## LOC101268602 – Isocitrate dehydrogenase, Solanum lycopersicum

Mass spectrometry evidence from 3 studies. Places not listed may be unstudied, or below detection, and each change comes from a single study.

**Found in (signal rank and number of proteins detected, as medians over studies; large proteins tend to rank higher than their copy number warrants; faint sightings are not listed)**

stamen | #62 of 2100 (1 study)
leaf | #380 of 2100 (1 study)

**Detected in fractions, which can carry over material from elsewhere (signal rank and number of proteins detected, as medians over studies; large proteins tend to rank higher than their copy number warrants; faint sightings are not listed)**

phloem exudate | #250 of 1900 (1 study)